**Mus musculus E3 ubiquitin-protein ligase TRIM63 (Trim63)**

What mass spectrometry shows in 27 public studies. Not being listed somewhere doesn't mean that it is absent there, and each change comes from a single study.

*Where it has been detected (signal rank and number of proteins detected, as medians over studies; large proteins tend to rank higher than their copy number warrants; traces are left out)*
* muscle — #1800 of 3500 (1 study)
* heart left ventricle — #1900 of 3500 (2 studies, 1200 to 2600)
* tibialis anterior muscle — #2000 of 3000 (1 study)
* soleus muscle — #2600 of 4800 (1 study)
* cardiac outflow tract — #3000 of 6200 (1 study)
* left ventricle — #2700 of 4900 (1 study)
* heart — #2800 of 4900 (11 studies, middle half 2100 to 3000)
* right ventricle — #2800 of 5100 (1 study)
* cardiomyocytes — #3100 of 5800 (2 studies, 2200 to 4000)
* left atrium — #3100 of 5500 (1 study)
* skeletal muscle — #2900 of 4600 (5 studies, 1500 to 4400)
* diaphragm — #3400 of 6100 (1 study)
* right atrium — #3300 of 5500 (1 study)

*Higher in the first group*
* tibialis anterior skeletal muscle of adult mice | p300/CBP double knockout (day 5) vs wild type | 2.6x (n=3)
* tibialis anterior muscle of adult C57BL/6 mice electroporated with plasmid | MuRF1 overexpression vs empty vector control | quantified only in MuRF1 overexpression (n=4)

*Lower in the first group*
* C2C12 mouse myotubes | T-cadherin siRNA vs control siRNA | 2.3x (n=4)
* gastrocnemius muscle of adult male mice | muscle-specific Taz knockout vs wild type, both on high-fat control diet | 1.7x (n=5)

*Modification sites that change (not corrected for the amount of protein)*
* K106 ubiquitylation (GlyGly on lysine) (Q38HM4): tibialis anterior muscle of adult C57BL/6 mice electroporated with plasmid | MuRF1 overexpression vs empty vector control | quantified only in MuRF1 overexpression (n=4)
* K116 ubiquitylation (GlyGly on lysine) (Q38HM4): tibialis anterior muscle of adult C57BL/6 mice electroporated with plasmid | MuRF1 overexpression vs empty vector control | quantified only in MuRF1 overexpression (n=4)
* K123 ubiquitylation (GlyGly on lysine) (Q38HM4): tibialis anterior muscle of adult C57BL/6 mice electroporated with plasmid | MuRF1 overexpression vs empty vector control | quantified only in MuRF1 overexpression (n=4)
* K129 ubiquitylation (GlyGly on lysine) (Q38HM4): tibialis anterior muscle of adult C57BL/6 mice electroporated with plasmid | MuRF1 overexpression vs empty vector control | quantified only in MuRF1 overexpression (n=4)
* K167 ubiquitylation (GlyGly on lysine) (Q38HM4): tibialis anterior muscle of adult C57BL/6 mice electroporated with plasmid | MuRF1 overexpression vs empty vector control | quantified only in MuRF1 overexpression (n=4)
* K199 ubiquitylation (GlyGly on lysine) (Q38HM4): tibialis anterior muscle of adult C57BL/6 mice electroporated with plasmid | MuRF1 overexpression vs empty vector control | quantified only in MuRF1 overexpression (n=4)
* K206 ubiquitylation (GlyGly on lysine) (Q38HM4): tibialis anterior muscle of adult C57BL/6 mice electroporated with plasmid | MuRF1 overexpression vs empty vector control | quantified only in MuRF1 overexpression (n=4)
* K212 ubiquitylation (GlyGly on lysine) (Q38HM4): tibialis anterior muscle of adult C57BL/6 mice electroporated with plasmid | MuRF1 overexpression vs empty vector control | quantified only in MuRF1 overexpression (n=4)
* K223 ubiquitylation (GlyGly on lysine) (Q38HM4): tibialis anterior muscle of adult C57BL/6 mice electroporated with plasmid | MuRF1 overexpression vs empty vector control | quantified only in MuRF1 overexpression (n=4)
* K224 ubiquitylation (GlyGly on lysine) (Q38HM4): tibialis anterior muscle of adult C57BL/6 mice electroporated with plasmid | MuRF1 overexpression vs empty vector control | quantified only in MuRF1 overexpression (n=4)
* K238 ubiquitylation (GlyGly on lysine) (Q38HM4): tibialis anterior muscle of adult C57BL/6 mice electroporated with plasmid | MuRF1 overexpression vs empty vector control | quantified only in MuRF1 overexpression (n=4)
* K255 ubiquitylation (GlyGly on lysine) (Q38HM4): tibialis anterior muscle of adult C57BL/6 mice electroporated with plasmid | MuRF1 overexpression vs empty vector control | 40x higher (n=4)
* K258 ubiquitylation (GlyGly on lysine) (Q38HM4): tibialis anterior muscle of adult C57BL/6 mice electroporated with plasmid | MuRF1 overexpression vs empty vector control | 31x higher (n=4)
* K280 ubiquitylation (GlyGly on lysine) (Q38HM4): tibialis anterior muscle of adult C57BL/6 mice electroporated with plasmid | MuRF1 overexpression vs empty vector control | quantified only in MuRF1 overexpression (n=4)
* K297 ubiquitylation (GlyGly on lysine) (Q38HM4): tibialis anterior muscle of adult C57BL/6 mice electroporated with plasmid | MuRF1 overexpression vs empty vector control | quantified only in MuRF1 overexpression (n=4)
* K46 ubiquitylation (GlyGly on lysine) (Q38HM4): tibialis anterior muscle of adult C57BL/6 mice electroporated with plasmid | MuRF1 overexpression vs empty vector control | quantified only in MuRF1 overexpression (n=4)